# Arabidopsis thaliana Autophagy-related protein 11 (ATG11) [Q9SUG7]

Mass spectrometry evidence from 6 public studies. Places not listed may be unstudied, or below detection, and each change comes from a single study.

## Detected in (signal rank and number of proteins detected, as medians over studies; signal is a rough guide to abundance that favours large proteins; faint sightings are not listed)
  seed	rank 2600 of 7800 (1 study)
  seedling	rank 3600 of 6000 (2 studies, 3300 to 3800)
  whole plant	rank 6700 of 10000 (1 study)

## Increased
  Arabidopsis thaliana plants; carbon starvation vs control with carbon, in atg7 knockout: 6-fold (n=4)
  Arabidopsis thaliana plants; carbon starvation vs control with carbon, in atg8 nine-gene mutant: 3.5-fold (n=4)

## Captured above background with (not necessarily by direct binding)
  streptavidin pull-downs from roots of Arabidopsis thaliana seedlings fed biotin; CASP1-TurboID vs plasma membrane TurboID (SYP122): 4.9-fold (n=3)